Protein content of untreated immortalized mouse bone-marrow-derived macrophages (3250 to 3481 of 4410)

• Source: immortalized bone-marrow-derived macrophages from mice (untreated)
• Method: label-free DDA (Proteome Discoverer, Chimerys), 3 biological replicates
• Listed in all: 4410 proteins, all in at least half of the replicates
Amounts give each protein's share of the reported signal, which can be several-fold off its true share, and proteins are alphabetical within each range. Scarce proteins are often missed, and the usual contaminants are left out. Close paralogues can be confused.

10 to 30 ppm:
{"Gene": "Abhd14b", "Protein": "Putative protein-lysine deacylase ABHD14B"}
{"Gene": "Adat3", "Protein": "Probable inactive tRNA-specific adenosine deaminase-like protein 3"}
{"Gene": "Aldh1l1", "Protein": "Cytosolic 10-formyltetrahydrofolate dehydrogenase"}
{"Gene": "Ap1g2", "Protein": "AP-1 complex subunit gamma-like 2"}
{"Gene": "Atpaf1", "Protein": "ATP synthase mitochondrial F1 complex assembly factor 1"}
{"Gene": "Aven", "Protein": "Cell death regulator Aven"}
{"Gene": "Cblb", "Protein": "E3 ubiquitin-protein ligase CBL-B"}
{"Gene": "Churc1", "Protein": "Protein Churchill"}
{"Gene": "Cuedc2", "Protein": "CUE domain-containing protein 2"}
{"Gene": "Cwc15", "Protein": "Spliceosome-associated protein CWC15 homolog"}
{"Gene": "Dtd1", "Protein": "D-aminoacyl-tRNA deacylase 1"}
{"Gene": "Fmc1", "Protein": "Protein FMC1 homolog"}
{"Gene": "Gtf2a1", "Protein": "Transcription initiation factor IIA subunit 1"}
{"Gene": "Gtf2e2", "Protein": "General transcription factor IIE subunit 2"}
{"Gene": "Hspa2", "Protein": "Heat shock-related 70 kDa protein 2"}
{"Gene": "Kdm3a", "Protein": "Lysine-specific demethylase 3A"}
{"Gene": "Kras", "Protein": "GTPase KRas"}
{"Gene": "Mccc1", "Protein": "Methylcrotonoyl-CoA carboxylase subunit alpha, mitochondrial"}
{"Gene": "Mcm3ap", "Protein": "Germinal-center associated nuclear protein"}
{"Gene": "Med12", "Protein": "Mediator of RNA polymerase II transcription subunit 12"}
{"Gene": "Mfge8", "Protein": "Lactadherin"}
{"Gene": "Mknk1", "Protein": "MAP kinase-interacting serine/threonine-protein kinase 1"}
{"Gene": "Mrpl44", "Protein": "Large ribosomal subunit protein mL44"}
{"Gene": "Mtmr6", "Protein": "Phosphatidylinositol-3,5-bisphosphate 3-phosphatase MTMR6"}
{"Gene": "Naf1", "Protein": "H/ACA ribonucleoprotein complex non-core subunit NAF1"}
{"Gene": "Ndufs7", "Protein": "NADH dehydrogenase [ubiquinone] iron-sulfur protein 7, mitochondrial"}
{"Gene": "Nelfcd", "Protein": "Negative elongation factor D"}
{"Gene": "Nkap", "Protein": "NF-kappa-B-activating protein"}
{"Gene": "Nol10", "Protein": "Nucleolar protein 10"}
{"Gene": "Osbpl11", "Protein": "Oxysterol-binding protein-related protein 11"}
{"Gene": "Ovca2", "Protein": "Esterase OVCA2"}
{"Gene": "Parp12", "Protein": "Protein mono-ADP-ribosyltransferase PARP12"}
{"Gene": "Pdk3", "Protein": "[Pyruvate dehydrogenase (acetyl-transferring)] kinase isozyme 3, mitochondrial"}
{"Gene": "Pdlim2", "Protein": "PDZ and LIM domain protein 2"}
{"Gene": "Pdrg1", "Protein": "p53 and DNA damage-regulated protein 1"}
{"Gene": "Pno1", "Protein": "RNA-binding protein PNO1"}
{"Gene": "Polr2g", "Protein": "DNA-directed RNA polymerase II subunit RPB7"}
{"Gene": "Pomp", "Protein": "Proteasome maturation protein"}
{"Gene": "Ppa2", "Protein": "Inorganic pyrophosphatase 2, mitochondrial"}
{"Gene": "Prim1", "Protein": "DNA primase small subunit"}
{"Gene": "Psme4", "Protein": "Proteasome activator complex subunit 4"}
{"Gene": "Ptpn1", "Protein": "Tyrosine-protein phosphatase non-receptor type 1"}
{"Gene": "Pyhin1", "Protein": "Pyrin and HIN domain-containing protein 1"}
{"Gene": "Rab11fip1", "Protein": "Rab11 family-interacting protein 1"}
{"Gene": "Rbbp6", "Protein": "E3 ubiquitin-protein ligase RBBP6"}
{"Gene": "Rcn1", "Protein": "Reticulocalbin-1"}
{"Gene": "Rpp40", "Protein": "Ribonuclease P protein subunit p40"}
{"Gene": "Sap130", "Protein": "Histone deacetylase complex subunit SAP130"}
{"Gene": "Scyl2", "Protein": "SCY1-like protein 2"}
{"Gene": "Setd1a", "Protein": "Histone-lysine N-methyltransferase SETD1A"}
{"Gene": "Sgk3", "Protein": "Serine/threonine-protein kinase Sgk3"}
{"Gene": "Snap47", "Protein": "Synaptosomal-associated protein 47"}
{"Gene": "Sptlc2", "Protein": "Serine palmitoyltransferase 2"}
{"Gene": "Stam", "Protein": "Signal transducing adapter molecule 1"}
{"Gene": "Taf6l", "Protein": "TAF6-like RNA polymerase II p300/CBP-associated factor-associated factor 65 kDa subunit 6L"}
{"Gene": "Tep1", "Protein": "Telomerase protein component 1"}
{"Gene": "Tmed3", "Protein": "Transmembrane emp24 domain-containing protein 3"}
{"Gene": "Traf3ip3", "Protein": "TRAF3-interacting JNK-activating modulator"}
{"Gene": "Tubgcp2", "Protein": "Gamma-tubulin complex component 2"}
{"Gene": "Txnip", "Protein": "Thioredoxin-interacting protein"}
{"Gene": "Uhrf1", "Protein": "E3 ubiquitin-protein ligase UHRF1"}
{"Gene": "Uqcc1", "Protein": "Ubiquinol-cytochrome c reductase complex assembly factor 1"}
{"Gene": "Uqcc2", "Protein": "Ubiquinol-cytochrome c reductase complex assembly factor 2"}
{"Gene": "Xpo6", "Protein": "Exportin-6"}
{"Gene": "Ythdf2", "Protein": "YTH domain-containing family protein 2"}
{"Gene": "Znf385a", "Protein": "Zinc finger protein 385A"}

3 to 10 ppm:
{"Gene name": "Aar2", "Protein": "Protein AAR2 homolog"}
{"Gene name": "Actr8", "Protein": "Actin-related protein 8"}
{"Gene name": "Add1", "Protein": "Alpha-adducin"}
{"Gene name": "Afg2a", "Protein": "ATPase family gene 2 protein homolog A"}
{"Gene name": "Agap3", "Protein": "Arf-GAP with GTPase, ANK repeat and PH domain-containing protein 3"}
{"Gene name": "Aim2", "Protein": "Interferon-inducible protein AIM2"}
{"Gene name": "Akt2", "Protein": "RAC-beta serine/threonine-protein kinase"}
{"Gene name": "Aldh1l2", "Protein": "Mitochondrial 10-formyltetrahydrofolate dehydrogenase"}
{"Gene name": "Alkbh5", "Protein": "RNA demethylase ALKBH5"}
{"Gene name": "Ankrd52", "Protein": "Serine/threonine-protein phosphatase 6 regulatory ankyrin repeat subunit C"}
{"Gene name": "Apbb2", "Protein": "Amyloid beta precursor protein binding family B member 2"}
{"Gene name": "Ascc1", "Protein": "Activating signal cointegrator 1 complex subunit 1"}
{"Gene name": "Asf1b", "Protein": "Histone chaperone ASF1B"}
{"Gene name": "Atpaf2", "Protein": "ATP synthase mitochondrial F1 complex assembly factor 2"}
{"Gene name": "Aurkb", "Protein": "Aurora kinase B"}
{"Gene name": "Bcl2l1", "Protein": "Bcl-2-like protein 1"}
{"Gene name": "Bmp2k", "Protein": "BMP-2-inducible protein kinase"}
{"Gene name": "Brap", "Protein": "BRCA1-associated protein"}
{"Gene name": "Cactin", "Protein": "Splicing factor Cactin"}
{"Gene name": "Carnmt1", "Protein": "Carnosine N-methyltransferase"}
{"Gene name": "Cdc42ep4", "Protein": "Cdc42 effector protein 4"}
{"Gene name": "Cep85", "Protein": "Centrosomal protein of 85 kDa"}
{"Gene name": "Ckap5", "Protein": "Cytoskeleton-associated protein 5"}
{"Gene name": "Clk3", "Protein": "Dual specificity protein kinase CLK3"}
{"Gene name": "Coa6", "Protein": "Cytochrome c oxidase assembly factor 6 homolog"}
{"Gene name": "Cpsf7", "Protein": "Cleavage and polyadenylation specificity factor subunit 7"}
{"Gene name": "Crbn", "Protein": "Protein cereblon"}
{"Gene name": "Csnk1a1", "Protein": "Casein kinase I isoform alpha"}
{"Gene name": "Cyb5b", "Protein": "Cytochrome b5 type B"}
{"Gene name": "Dcaf5", "Protein": "DDB1- and CUL4-associated factor 5"}
{"Gene name": "Dda1", "Protein": "DET1- and DDB1-associated protein 1"}
{"Gene name": "Ddx52", "Protein": "Probable ATP-dependent RNA helicase DDX52"}
{"Gene name": "Ddx54", "Protein": "ATP-dependent RNA helicase DDX54"}
{"Gene name": "Dhrs3", "Protein": "Short-chain dehydrogenase/reductase 3"}
{"Gene name": "Dnajc5", "Protein": "DnaJ homolog subfamily C member 5"}
{"Gene name": "Dph2", "Protein": "2-(3-amino-3-carboxypropyl)histidine synthase subunit 2"}
{"Gene name": "Dtymk", "Protein": "Thymidylate kinase"}
{"Gene name": "E2f4", "Protein": "Transcription factor E2F4"}
{"Gene name": "Ecd", "Protein": "Protein ecdysoneless homolog"}
{"Gene name": "Eif2ak4", "Protein": "eIF-2-alpha kinase GCN2"}
{"Gene name": "Eny2", "Protein": "Transcription and mRNA export factor ENY2"}
{"Gene name": "Erc1", "Protein": "ELKS/Rab6-interacting/CAST family member 1"}
{"Gene name": "Eri3", "Protein": "ERI1 exoribonuclease 3"}
{"Gene name": "F13a1", "Protein": "Coagulation factor XIII A chain"}
{"Gene name": "Fabp7", "Protein": "Fatty acid-binding protein, brain"}
{"Gene name": "Fam98a", "Protein": "Protein FAM98A"}
{"Gene name": "Flot2", "Protein": "Flotillin-2"}
{"Gene name": "Glul", "Protein": "Glutamine synthetase"}
{"Gene name": "Gosr1", "Protein": "Golgi SNAP receptor complex member 1"}
{"Gene name": "Gpatch4", "Protein": "G patch domain-containing protein 4"}
{"Gene name": "Gtf2h2", "Protein": "General transcription factor IIH subunit 2"}
{"Gene name": "Guf1", "Protein": "Translation factor Guf1, mitochondrial"}
{"Gene name": "Haus4", "Protein": "HAUS augmin-like complex subunit 4"}
{"Gene name": "Hbs1l", "Protein": "HBS1-like protein"}
{"Gene name": "Hebp1", "Protein": "Heme-binding protein 1"}
{"Gene name": "Hsd17b11", "Protein": "Estradiol 17-beta-dehydrogenase 11"}
{"Gene name": "Ifi30", "Protein": "Gamma-interferon-inducible lysosomal thiol reductase"}
{"Gene name": "Inpp1", "Protein": "Inositol polyphosphate 1-phosphatase"}
{"Gene name": "Inpp5b", "Protein": "Type II inositol 1,4,5-trisphosphate 5-phosphatase"}
{"Gene name": "IntS13", "Protein": "Integrator complex subunit 13"}
{"Gene name": "Ints5", "Protein": "Integrator complex subunit 5"}
{"Gene name": "Katna1", "Protein": "Katanin p60 ATPase-containing subunit A1"}
{"Gene name": "Lage3", "Protein": "EKC/KEOPS complex subunit Lage3"}
{"Gene name": "Lamc1", "Protein": "Laminin subunit gamma-1"}
{"Gene name": "Lars2", "Protein": "Probable leucine--tRNA ligase, mitochondrial"}
{"Gene name": "Limd1", "Protein": "LIM domain-containing protein 1"}
{"Gene name": "Lrrc59", "Protein": "Leucine-rich repeat-containing protein 59"}
{"Gene name": "Man2a1", "Protein": "Alpha-mannosidase 2"}
{"Gene name": "Mbd2", "Protein": "Methyl-CpG-binding domain protein 2"}
{"Gene name": "Mccc2", "Protein": "Methylcrotonoyl-CoA carboxylase beta chain, mitochondrial"}
{"Gene name": "Mea1", "Protein": "Male-enhanced antigen 1"}
{"Gene name": "Med15", "Protein": "Mediator of RNA polymerase II transcription subunit 15"}
{"Gene name": "Mepce", "Protein": "7SK snRNA methylphosphate capping enzyme"}
{"Gene name": "Mettl13", "Protein": "eEF1A lysine and N-terminal methyltransferase"}
{"Gene name": "Mios", "Protein": "GATOR2 complex protein MIOS"}
{"Gene name": "Mocs3", "Protein": "Adenylyltransferase and sulfurtransferase MOCS3"}
{"Gene name": "Mrpl13", "Protein": "Large ribosomal subunit protein uL13m"}
{"Gene name": "Mrpl46", "Protein": "Large ribosomal subunit protein mL46"}
{"Gene name": "Mta3", "Protein": "Metastasis-associated protein MTA3"}
{"Gene name": "Mthfr", "Protein": "Methylenetetrahydrofolate reductase (NADPH)"}
{"Gene name": "Mycbp2", "Protein": "E3 ubiquitin-protein ligase MYCBP2"}
{"Gene name": "Nanp", "Protein": "N-acylneuraminate-9-phosphatase"}
{"Gene name": "Nat2", "Protein": "Arylamine N-acetyltransferase 2"}
{"Gene name": "Nat9", "Protein": "Alpha/beta-tubulin-N-acetyltransferase 9"}
{"Gene name": "Nbr1", "Protein": "Next to BRCA1 gene 1 protein"}
{"Gene name": "Ndufa12", "Protein": "NADH dehydrogenase [ubiquinone] 1 alpha subcomplex subunit 12"}
{"Gene name": "Nf1", "Protein": "Neurofibromin"}
{"Gene name": "Nhlrc3", "Protein": "NHL repeat-containing protein 3"}
{"Gene name": "Nol12", "Protein": "Nucleolar protein 12"}
{"Gene name": "Nrp2", "Protein": "Neuropilin-2"}
{"Gene name": "Oard1", "Protein": "ADP-ribose glycohydrolase OARD1"}
{"Gene name": "Pgs1", "Protein": "CDP-diacylglycerol--glycerol-3-phosphate 3-phosphatidyltransferase, mitochondrial"}
{"Gene name": "Phkg2", "Protein": "Phosphorylase b kinase gamma catalytic chain, liver/testis isoform"}
{"Gene name": "Pik3cb", "Protein": "Phosphatidylinositol 4,5-bisphosphate 3-kinase catalytic subunit beta isoform"}
{"Gene name": "Pmvk", "Protein": "Phosphomevalonate kinase"}
{"Gene name": "Pofut1", "Protein": "GDP-fucose protein O-fucosyltransferase 1"}
{"Gene name": "Poglut1", "Protein": "Protein O-glucosyltransferase 1"}
{"Gene name": "Poglut3", "Protein": "Protein O-glucosyltransferase 3"}
{"Gene name": "Ppfibp2", "Protein": "Liprin-beta-2"}
{"Gene name": "Ppm1h", "Protein": "Protein phosphatase 1H"}
{"Gene name": "Ppt2", "Protein": "Lysosomal thioesterase PPT2"}
{"Gene name": "Prkab1", "Protein": "5'-AMP-activated protein kinase subunit beta-1"}
{"Gene name": "Ptpra", "Protein": "Receptor-type tyrosine-protein phosphatase alpha"}
{"Gene name": "Q9D7E4", "Protein": "UPF0449 protein C19orf25 homolog"}
{"Gene name": "Rab5b", "Protein": "Ras-related protein Rab-5B"}
{"Gene name": "Rad51ap1", "Protein": "RAD51-associated protein 1"}
{"Gene name": "Rbbp9", "Protein": "Serine hydrolase RBBP9"}
{"Gene name": "Rel", "Protein": "Proto-oncogene c-Rel"}
{"Gene name": "Relch", "Protein": "RAB11-binding protein RELCH"}
{"Gene name": "Rhot1", "Protein": "Mitochondrial Rho GTPase 1"}
{"Gene name": "Rnaset2a", "Protein": "Ribonuclease T2-A"}
{"Gene name": "Rnf2", "Protein": "E3 ubiquitin-protein ligase RING2"}
{"Gene name": "Rsl24d1", "Protein": "Probable ribosome biogenesis protein RLP24"}
{"Gene name": "Rwdd4", "Protein": "RWD domain-containing protein 4"}
{"Gene name": "Sars2", "Protein": "Serine--tRNA ligase, mitochondrial"}
{"Gene name": "Scyl1", "Protein": "N-terminal kinase-like protein"}
{"Gene name": "Sdhaf2", "Protein": "Succinate dehydrogenase assembly factor 2, mitochondrial"}
{"Gene name": "Serhl", "Protein": "Serine hydrolase-like protein"}
{"Gene name": "Serpinb8", "Protein": "Serpin B8"}
{"Gene name": "Sestd1", "Protein": "SEC14 domain and spectrin repeat-containing protein 1"}
{"Gene name": "Setdb1", "Protein": "Histone-lysine N-methyltransferase SETDB1"}
{"Gene name": "Sfr1", "Protein": "Swi5-dependent recombination DNA repair protein 1 homolog"}
{"Gene name": "Shcbp1", "Protein": "SHC SH2 domain-binding protein 1"}
{"Gene name": "Slc15a3", "Protein": "Solute carrier family 15 member 3"}
{"Gene name": "Slc30a7", "Protein": "Zinc transporter 7"}
{"Gene name": "Slc4a7", "Protein": "Sodium bicarbonate cotransporter 3"}
{"Gene name": "Slc7a6os", "Protein": "Probable RNA polymerase II nuclear localization protein SLC7A6OS"}
{"Gene name": "Slco4a1", "Protein": "Solute carrier organic anion transporter family member 4A1"}
{"Gene name": "Slx9", "Protein": "Ribosome biogenesis protein SLX9 homolog"}
{"Gene name": "Smarcd1", "Protein": "SWI/SNF-related matrix-associated actin-dependent regulator of chromatin subfamily D member 1"}
{"Gene name": "Snapin", "Protein": "SNARE-associated protein Snapin"}
{"Gene name": "Sntb2", "Protein": "Beta-2-syntrophin"}
{"Gene name": "Spout1", "Protein": "28S rRNA (uridine-N(3))-methyltransferase"}
{"Gene name": "Srek1", "Protein": "Splicing regulatory glutamine/lysine-rich protein 1"}
{"Gene name": "Srprb", "Protein": "Signal recognition particle receptor subunit beta"}
{"Gene name": "Surf4", "Protein": "Surfeit locus protein 4"}
{"Gene name": "Suz12", "Protein": "Polycomb protein Suz12"}
{"Gene name": "Syngr1", "Protein": "Synaptogyrin-1"}
{"Gene name": "Tab1", "Protein": "TGF-beta-activated kinase 1 and MAP3K7-binding protein 1"}
{"Gene name": "Tarbp2", "Protein": "RISC-loading complex subunit TARBP2"}
{"Gene name": "Timeless", "Protein": "Protein timeless homolog"}
{"Gene name": "Timm10b", "Protein": "Mitochondrial import inner membrane translocase subunit Tim10 B"}
{"Gene name": "Tmem165", "Protein": "Putative divalent cation/proton antiporter TMEM165"}
{"Gene name": "Tnrc6b", "Protein": "Trinucleotide repeat-containing gene 6B protein"}
{"Gene name": "Tom1l2", "Protein": "TOM1-like protein 2"}
{"Gene name": "Trappc2l", "Protein": "Trafficking protein particle complex subunit 2-like protein"}
{"Gene name": "Triap1", "Protein": "TP53-regulated inhibitor of apoptosis 1"}
{"Gene name": "Trim33", "Protein": "E3 ubiquitin-protein ligase TRIM33"}
{"Gene name": "Trim56", "Protein": "E3 ubiquitin-protein ligase TRIM56"}
{"Gene name": "Trim65", "Protein": "E3 ubiquitin-protein ligase TRIM65"}
{"Gene name": "Trmt10c", "Protein": "tRNA methyltransferase 10 homolog C"}
{"Gene name": "Trmt1l", "Protein": "tRNA (guanine(27)-N(2))-dimethyltransferase"}
{"Gene name": "Ttc9c", "Protein": "Tetratricopeptide repeat protein 9C"}
{"Gene name": "Tubgcp3", "Protein": "Gamma-tubulin complex component 3"}
{"Gene name": "Txnl4a", "Protein": "Thioredoxin-like protein 4A"}
{"Gene name": "Ubr1", "Protein": "E3 ubiquitin-protein ligase UBR1"}
{"Gene name": "Uckl1", "Protein": "Uridine-cytidine kinase-like 1"}
{"Gene name": "Ugt1a7", "Protein": "UDP-glucuronosyltransferase 1A7"}
{"Gene name": "Unc45a", "Protein": "Protein unc-45 homolog A"}
{"Gene name": "Virma", "Protein": "Protein virilizer homolog"}
{"Gene name": "Vti1a", "Protein": "Vesicle transport through interaction with t-SNAREs homolog 1A"}
{"Gene name": "Zc3h13", "Protein": "Zinc finger CCCH domain-containing protein 13"}
{"Gene name": "Zcchc8", "Protein": "Zinc finger CCHC domain-containing protein 8"}
{"Gene name": "Zfyve26", "Protein": "Zinc finger FYVE domain-containing protein 26"}
{"Gene name": "Znf592", "Protein": "Zinc finger protein 592"}
{"Gene name": "Znf830", "Protein": "Zinc finger protein 830"}